== Lipid mediators in mouse C10 lung epithelial cells after 8 h of a 1-methylanthracene and fluoranthene mixture ==

Secondhand smoke is rich in low molecular weight polycyclic aromatic hydrocarbons such as 1-methylanthracene and fluoranthene. These compounds have been linked to p38 MAPK-dependent inflammatory signalling in lung epithelium. Serum-deprived C10 cells, a non-transformed mouse alveolar type II line, were exposed to a 1:1 mixture of the two compounds at 40 µM or to DMSO vehicle for 8 hours. Cell lipid mediators were then quantified with a targeted LC-MS/MS panel.

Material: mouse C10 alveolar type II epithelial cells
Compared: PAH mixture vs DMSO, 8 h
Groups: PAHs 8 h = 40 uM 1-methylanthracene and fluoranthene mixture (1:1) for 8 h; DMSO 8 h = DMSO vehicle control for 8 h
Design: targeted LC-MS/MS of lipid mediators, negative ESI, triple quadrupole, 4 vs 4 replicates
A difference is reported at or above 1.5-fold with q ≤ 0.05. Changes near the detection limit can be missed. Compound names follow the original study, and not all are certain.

Of 16 compounds tested, 4 were higher and none lower in “PAHs 8 h” than in “DMSO 8 h”.

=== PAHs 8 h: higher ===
Molecule	Factor
PGE2	31-fold
15R-PGF2alpha	15-fold
PGF2a	3.9-fold
8-iso-PGF2alpha	3.6-fold

The increases listed are cyclooxygenase-pathway prostanoids and a related isoprostane. PGE2 shows by far the largest increase, consistent with induction of prostaglandin synthesis. 8-iso-PGF2alpha is usually formed non-enzymatically and is often read as a marker of oxidative stress.